## Equus caballus PDCD10 (Programmed cell death 10) [F6S0Q4]

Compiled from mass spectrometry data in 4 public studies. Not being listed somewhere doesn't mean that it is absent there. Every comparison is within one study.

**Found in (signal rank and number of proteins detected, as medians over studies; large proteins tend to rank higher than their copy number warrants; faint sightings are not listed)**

• common digital extensor tendon | #1000 of 3800 (1 study)
• deep digital flexor tendon | #1000 of 3900 (1 study)
• articular cartilage | #900 of 3000 (1 study)
• superficial digital flexor tendon | #1200 of 4600 (1 study)
• myofibroblasts | #1800 of 3200 (1 study)
• left atrium | #2400 of 4500 (1 study)
• right ventricle | #2500 of 4600 (1 study)
• right atrium | #2700 of 4800 (1 study)
• left ventricle | #2900 of 4500 (1 study)